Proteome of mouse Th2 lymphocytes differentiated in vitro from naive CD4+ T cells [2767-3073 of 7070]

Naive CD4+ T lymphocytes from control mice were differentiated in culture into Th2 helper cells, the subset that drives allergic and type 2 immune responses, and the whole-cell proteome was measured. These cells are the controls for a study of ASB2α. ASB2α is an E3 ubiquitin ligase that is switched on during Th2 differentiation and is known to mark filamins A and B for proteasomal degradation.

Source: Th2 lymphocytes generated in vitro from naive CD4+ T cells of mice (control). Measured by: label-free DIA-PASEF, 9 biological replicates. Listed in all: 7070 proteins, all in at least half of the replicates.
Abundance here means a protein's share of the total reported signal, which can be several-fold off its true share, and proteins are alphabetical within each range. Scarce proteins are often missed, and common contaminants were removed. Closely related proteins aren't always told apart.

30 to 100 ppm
ATP-binding cassette sub-family D member 1 (Abcd1)
Abl interactor 2 (Abi2)
Acyl-coenzyme A thioesterase 8 (Acot8)
Long-chain-fatty-acid--CoA ligase 1 (Acsl1)
Actin-related protein 10 (Actr10)
2-aminoethanethiol dioxygenase (Ado)
1,5-anhydro-D-fructose reductase (Akr1e2)
Delta-1-pyrroline-5-carboxylate dehydrogenase, mitochondrial (Aldh4a1)
Serine/threonine-protein phosphatase 6 regulatory ankyrin repeat subunit A (Ankrd28)
Serine/threonine-protein phosphatase 6 regulatory ankyrin repeat subunit C (Ankrd52)
Ankyrin repeat and zinc finger domain-containing protein 1 (Ankzf1)
AP-1 complex subunit gamma-like 2 (Ap1g2)
Arf-GAP with Rho-GAP domain, ANK repeat and PH domain-containing protein 1 (Arap1)
AT-rich interactive domain-containing protein 3A (Arid3a)
ADP-ribosylation factor-like protein 6-interacting protein 6 (Arl6ip6)
Actin-related protein 2/3 complex subunit 1A (Arpc1a)
Actin-related protein 2/3 complex subunit 5-like protein (Arpc5l)
Histone chaperone ASF1A (Asf1a)
ATPase family AAA domain-containing protein 5 (Atad5)
Arginyl-tRNA--protein transferase 1 (Ate1)
Autophagy-related protein 2 homolog B (Atg2b)
Atlastin-2 (Atl2)
Serine-protein kinase ATM (Atm)
Serine/threonine-protein kinase ATR (Atr)
Ataxin-2 (Atxn2)
Aurora kinase A (Aurka)
BRCA2 and CDKN1A-interacting protein (Bccip)
Bcl-2-like protein 13 (Bcl2l13)
Protein bicaudal D homolog 2 (Bicd2)
BolA-like protein 1 (Bola1)
BolA-like protein 2 (Bola2)
Bromodomain-containing protein 1 (Brd1)
Bromodomain-containing protein 9 (Brd9)
Ribosome biogenesis protein BRX1 homolog (Brix1)
BUD13 homolog (Bud13)
Protein BUD31 homolog (Bud31)
E3 ubiquitin-protein ligase CBL (Cblb)
Coiled-coil domain-containing protein 6 (Ccdc6)
Coiled-coil domain-containing protein 9 (Ccdc9)
Cyclin-T1 (Ccnt1)
Vacuolar fusion protein CCZ1 homolog (Ccz1)
T-cell differentiation antigen CD6 (Cd6)
SLAM family member 5 (Cd84)
Cell division cycle-associated protein 2 (Cdca2)
Cyclin-dependent kinase 13 (Cdk13)
Cyclin-dependent kinase 17 (Cdk17)
Cyclin-dependent kinase 9 (Cdk9)
Centrin-2 (Cetn2)
Protein capicua homolog (Cic)
Cytoskeleton-associated protein 2 (Ckap2)
Creatine kinase M-type (Ckm)
Chloride channel CLIC-like protein 1 (Clcc1)
Lipid scramblase CLPTM1L (Clptm1l)
CKLF-like MARVEL transmembrane domain-containing protein 7 (Cmtm7)
Calponin-3 (Cnn3)
Collagen alpha-5(VI) chain (Col6a5)
Cytochrome c oxidase subunit 6B1 (Cox6b1)
Rootletin (Crocc)
Cystatin-B (Cstb)
Cleavage stimulation factor subunit 1 (Cstf1)
Cytoplasmic tRNA 2-thiolation protein 2 (Ctu2)
Pre-mRNA-splicing factor CWC25 homolog (Cwc25)
CWF19-like protein 1 (Cwf19l1)
Cytochrome P450 2S1 (Cyp2s1)
Lipoamide acyltransferase component of branched-chain alpha-keto acid dehydrogenase complex, mitochondrial (Dbt)
Dephospho-CoA kinase domain-containing protein (Dcakd)
mRNA-decapping enzyme 1A (Dcp1a)
DCN1-like protein 5 (Dcun1d5)
DENN/MADD domain containing 2D (Dennd2d)
Derlin-1 (Derl1)
Protein diaphanous homolog 3 (Diaph3)
Endoribonuclease Dicer (Dicer1)
Disks large homolog 1 (Dlg1)
Dynein axonemal assembly factor 10 (Dnaaf10)
UDP-N-acetylglucosamine--dolichyl-phosphate N-acetylglucosaminephosphotransferase (Dpagt1)
Diphthine methyltransferase (Dph7)
Dipeptidyl peptidase 2 (Dpp7)
Enoyl-CoA delta isomerase 2 (Eci2)
EH domain-binding protein 1-like protein 1 (Ehbp1l1)
Eukaryotic translation initiation factor 1 (Eif1b)
Transcription and mRNA export factor ENY2 (Eny2)
EPM2A-interacting protein 1 (Epm2aip1)
Epidermal growth factor receptor substrate 15 (Eps15)
ELKS/Rab6-interacting/CAST family member 1 (Erc1)
Erlin-2 (Erlin2)
Transcription factor ETV6 (Etv6)
Exocyst complex component 7 (Exoc7)
Exosome complex component CSL4 (Exosc1)
FAS-associated factor 2 (Faf2)
Fanconi anemia group I protein homolog (Fanci)
Ferrochelatase, mitochondrial (Fech)
Peptidyl-prolyl cis-trans isomerase FKBP2 (Fkbp2)
Protein farnesyltransferase/geranylgeranyltransferase type-1 subunit alpha (Fnta)
Lysosomal alpha-glucosidase (Gaa)
Lysosomal acid glucosylceramidase (Gba1)
ADP-ribosylation factor-binding protein GGA1 (Gga1)
Gamma-glutamyl hydrolase (Ggh)
GTPase IMAP family member 9 (Gimap9)
Glycerol kinase (Gk)
G patch domain-containing protein 8 (Gpatch8)
Gephyrin (Gphn)
GRB2-related adapter protein (Grap)
Glutathione synthetase (Gss)
Guanylate kinase (Guk1)
(3R)-3-hydroxyacyl-CoA dehydrogenase (H2-Ke6)
HEAT repeat-containing protein 3 (Heatr3)
Probable helicase with zinc finger domain (Helz)
Protein HEXIM1 (Hexim1)
Holliday junction recognition protein (Hjurp)
Porphobilinogen deaminase (Hmbs)
Interferon-induced 35 kDa protein homolog (Ifi35)
Interferon-induced transmembrane protein 2 (Ifitm2)
Chromatin-remodeling ATPase INO80 (Ino80)
Phosphatidylinositol 3,4,5-trisphosphate 5-phosphatase 2 (Inppl1)
Integrator complex subunit 9 (Ints9)
Interferon regulatory factor 2 (Irf2)
E3 ubiquitin-protein ligase Itchy (Itch)
Tyrosine-protein kinase ITK/TSK (Itk)
Inosine triphosphate pyrophosphatase (Itpa)
Isovaleryl-CoA dehydrogenase, mitochondrial (Ivd)
Lysine-specific demethylase 2A (Kdm2a)
Kinase D-interacting substrate 220 (Kidins220)
Kinesin-like protein KIF22 (Kif22)
Kinesin-like protein KIF3A (Kif3a)
Kinesin-like protein KIF3B (Kif3b)
Importin subunit alpha-7 (Kpna6)
Probable leucine--tRNA ligase, mitochondrial (Lars2)
Lipid droplet-associated hydrolase (Ldah)
LEM domain-containing protein 2 (Lemd2)
Inner nuclear membrane protein Man1 (Lemd3)
RNA polymerase-associated protein LEO1 (Leo1)
Lysophosphatidylcholine acyltransferase 1 (Lpcat1)
Lysophospholipid acyltransferase 5 (Lpcat3)
Leucine-rich repeat flightless-interacting protein 1 (Lrrfip2)
U6 snRNA-associated Sm-like protein LSm2 (Lsm2)
U6 snRNA-associated Sm-like protein LSm8 (Lsm8)
T-lymphocyte surface antigen Ly-9 (Ly9)
Cation-dependent mannose-6-phosphate receptor (M6pr)
Mitogen-activated protein kinase kinase kinase kinase 4 (Map4k4)
MAP kinase-activated protein kinase 3 (Mapkapk3)
Mitochondrial antiviral-signaling protein (Mavs)
Methyl-CpG-binding protein 2 (Mecp2)
Enoyl-[acyl-carrier-protein] reductase, mitochondrial (Mecr)
Mediator of RNA polymerase II transcription subunit 14 (Med14)
Mediator of RNA polymerase II transcription subunit 23 (Med23)
Methyltransferase like 3 (Mettl3)
Alpha-1,6-mannosyl-glycoprotein 2-beta-N-acetylglucosaminyltransferase (Mgat2)
Monoglyceride lipase (Mgll)
Mesoderm induction early response protein 1 (Mier1)
GATOR2 complex protein MIOS (Mios)
DNA mismatch repair protein Mlh1 (Mlh1)
Large ribosomal subunit protein uL16m (Mrpl16)
39S ribosomal protein L2, mitochondrial (Mrpl2)
Large ribosomal subunit protein bL28m (Mrpl28)
Large ribosomal subunit protein mL41 (Mrpl41)
Mitochondrial ribosomal protein L43 (Mrpl43)
Large ribosomal subunit protein mL45 (Mrpl45)
Large ribosomal subunit protein uL29m (Mrpl47)
Mitochondrial ribosomal protein S36 (Mrps36)
Mitochondrial amidoxime reducing component 2 (Mtarc2)
Phosphatidylinositol-3,5-bisphosphate 3-phosphatase MTMR6 (Mtmr6)
Mitochondrial translation release factor in rescue (Mtrfr)
Metaxin-2 (Mtx2)
Gamma-soluble NSF attachment protein (Napg)
NAD(P)H-hydrate epimerase (Naxe)
Nuclear cap-binding protein subunit 2 (Ncbp2)
Neutral cholesterol ester hydrolase 1 (Nceh1)
Protein NDRG2 (Ndrg2)
NADH dehydrogenase [ubiquinone] 1 alpha subcomplex subunit 5 (Ndufa5)
NADH dehydrogenase [ubiquinone] 1 alpha subcomplex assembly factor 2 (Ndufaf2)
E3 ubiquitin-protein ligase NEDD4-like (Nedd4l)
Serine/threonine-protein kinase Nek7 (Nek7)
Cysteine desulfurase (Nfs1)
60S ribosome subunit biogenesis protein NIP7 homolog (Nip7)
Nucleolar MIF4G domain-containing protein 1 (Nom1)
Neuroplastin (Nptn)
Nuclear receptor-binding SET-domain protein 1 (Nsd1)
Cytosolic 5'-nucleotidase 3A (Nt5c3a)
Cytosolic Fe-S cluster assembly factor NUBP2 (Nubp2)
Nucleoporin Nup43 (Nup43)
Protein OS-9 (Os9)
Poly [ADP-ribose] polymerase 2 (Parp2)
Gamma-parvin (Parvg)
Pre-mRNA cleavage complex 2 protein Pcf11 (Pcf11)
PDZ and LIM domain protein 2 (Pdlim2)
Peroxisomal membrane protein 11B (Pex11b)
Peroxisomal membrane protein PEX16 (Pex16)
Prefoldin subunit 4 (Pfdn4)
6-phosphofructo-2-kinase/fructose-2,6-biphosphatase 3 (Pfkfb3)
6-phosphogluconolactonase (Pgls)
Membrane-associated progesterone receptor component 2 (Pgrmc2)
PHD finger protein 14 (Phf14)
Phosphatidylinositol 4-phosphate 3-kinase C2 domain-containing subunit alpha (Pik3c2a)
Phosphatidylinositol 3-kinase C2 domain-containing subunit gamma (Pik3c2g)
Phosphoinositide 3-kinase regulatory subunit 4 (Pik3r4)
Peptidyl-prolyl cis-trans isomerase NIMA-interacting 1 (Pin1)
Phosphatidylinositol 5-phosphate 4-kinase type-2 gamma (Pip4k2c)
Cytoplasmic phosphatidylinositol transfer protein 1 (Pitpnc1)
Multifunctional procollagen lysine hydroxylase and glycosyltransferase LH3 (Plod3)
Mitochondrial-processing peptidase subunit beta (Pmpcb)
DNA polymerase delta subunit 3 (Pold3)
Phosphopantothenate--cysteine ligase (Ppcs)
Inositol hexakisphosphate and diphosphoinositol-pentakisphosphate kinase 2 (Ppip5k2)
E3 ubiquitin-protein ligase PPP1R11 (Ppp1r11)
Protein phosphatase 1 regulatory subunit 21 (Ppp1r21)
Serine/threonine-protein phosphatase 2B catalytic subunit gamma isoform (Ppp3cc)
Serine/threonine-protein phosphatase 4 regulatory subunit 1 (Ppp4r1)
26S proteasome non-ATPase regulatory subunit 4 (Psmd4)
PSME3-interacting protein (Psme3ip1)
Uncharacterized protein C11orf98 homolog (Q9D937)
KH domain-containing RNA-binding protein QKI (Qki)
Ras-related protein Rab-19 (Rab19)
Ras-related protein Rab-5B (Rab5b)
Geranylgeranyl transferase type-2 subunit alpha (Rabggta)
RAF proto-oncogene serine/threonine-protein kinase (Raf1)
Ran-binding protein 9 (Ranbp9)
Ras GTPase-activating protein 3 (Rasa3)
Retinoblastoma-associated protein (Rb1)
Retinoblastoma-binding protein 5 (Rbbp5)
RanBP-type and C3HC4-type zinc finger-containing protein 1 (Rbck1)
RNA-binding protein 7 (Rbm7)
Reticulocalbin-1 (Rcn1)
RalBP1-associated Eps domain-containing protein 1 (Reps1)
Regulator of G-protein signaling 10 (Rgs10)
Ribonuclease H2 subunit C (Rnaseh2c)
RNA polymerase II-associated protein 1 (Rpap1)
Ribosomal RNA-processing protein 8 (Rrp8)
Secretory carrier-associated membrane protein 3 (Scamp3)
Retinoid-inducible serine carboxypeptidase (Scpep1)
Signal peptidase complex catalytic subunit SEC11C (Sec11c)
Protein transport protein Sec24A (Sec24a)
Protein transport protein Sec61 subunit gamma (Sec61g)
Translocation protein SEC62 (Sec62)
Serpin B6 (Serpinb6)
NK13 (Serpinb6b)
Histone-lysine N-methyltransferase SETD1A (Setd1a)
Splicing factor 3B subunit 6 (Sf3b6)
SH3 domain-binding glutamic acid-rich-like protein 3 (Sh3bgrl3)
Single Ig IL-1-related receptor (Sigirr)
Nucleotide exchange factor SIL1 (Sil1)
Mitochondrial dicarboxylate carrier (Slc25a10)
Mitochondrial carnitine/acylcarnitine carrier protein (Slc25a20)
Solute carrier family 2, facilitated glucose transporter member 3 (Slc2a3)
Solute carrier family 4 (anion exchanger), member 1, adaptor protein (Slc4a1ap)
Mothers against decapentaplegic homolog 2 (Smad2)
Mothers against decapentaplegic homolog 3 (Smad3)
Stromal membrane-associated protein 1 (Smap1)
Nonsense-mediated mRNA decay factor SMG8 (Smg8)
Spermine synthase (Sms)
Protein-lysine N-trimethyltransferase SMYD5 (Smyd5)
Sepiapterin reductase (Spr)
Protein SPT2 homolog (Spty2d1)
Sequestosome-1 (Sqstm1)
Signal recognition particle 14 kDa protein (Srp14)
Translocon-associated protein subunit alpha (Ssr1)
Signal transducer and activator of transcription (Stat4)
Stromal interaction molecule 2 (Stim2)
Striatin-3 (Strn3)
Striatin-4 (Strn4)
Syntaxin-8 (Stx8)
ATP-dependent RNA helicase SUPV3L1, mitochondrial (Supv3l1)
Histone-lysine N-methyltransferase SUV39H1 (Suv39h1)
Transcription initiation factor TFIID subunit 1 (Taf1)
Threonine--tRNA ligase, mitochondrial (Tars2)
TBC1 domain family member 10A (Tbc1d10a)
TBC1 domain family member 17 (Tbc1d17)
Telomeric repeat-binding factor 2 (Terf2)
Transforming growth factor beta-1 proprotein (Tgfb1)
THO complex subunit 7 homolog (Thoc7)
Thymidine kinase, cytosolic (Tk1)
Transmembrane emp24 domain-containing protein 3 (Tmed3)
Transmembrane emp24 domain-containing protein 4 (Tmed4)
Transmembrane protein 33 (Tmem33)
TNFAIP3-interacting protein 1 (Tnip1)
Target of EGR1 protein 1 (Toe1)
TRAF3-interacting JNK-activating modulator (Traf3ip3)
Trafficking protein particle complex subunit 11 (Trappc11)
TRIO and F-actin-binding protein (Triobp)
Telomerase RNA component interacting RNase (Trir)
tRNA (adenine(58)-N(1))-methyltransferase catalytic subunit TRMT61A (Trmt61a)
Transient receptor potential cation channel subfamily V member 2 (Trpv2)
tRNA-splicing endonuclease subunit Sen34 (Tsen34)
Tetratricopeptide repeat protein 27 (Ttc27)
Ubiquitin-like modifier-activating enzyme 7 (Uba7)
E3 ubiquitin-protein ligase UBR1 (Ubr1)
UBX domain-containing protein 4 (Ubxn4)
Ubiquitin recognition factor in ER-associated degradation protein 1 (Ufd1)
Protein unc-119 homolog B (Unc119b)
Ubiquitin carboxyl-terminal hydrolase 48 (Usp48)
Ubiquitin carboxyl-terminal hydrolase 8 (Usp8)
Vesicle-associated membrane protein 3 (Vamp3)
Spermatogenesis-defective protein 39 homolog (Vipas39)
Protein virilizer homolog (Virma)
VPS35 endosomal protein-sorting factor-like (Vps35l)
Vacuolar protein sorting-associated protein 45 (Vps45)
Vacuolar protein sorting-associated protein 4A (Vps4a)
tRNA (34-2'-O)-methyltransferase regulator WDR6 (Wdr6)
WD repeat domain 70 (Wdr70)
Exportin-4 (Xpo4)
Protein YIPF5 (Yipf5)
Synaptobrevin homolog YKT6 (Ykt6)
3'-5' RNA helicase YTHDC2 (Ythdc2)
Zinc finger CCCH domain-containing protein 18 (Zc3h18)
Zinc finger, C3H1-type containing (Zfc3h1)
Zinc finger protein 512 (Znf512)
Zinc finger protein 592 (Znf592)
Zinc finger protein 865 (Znf865)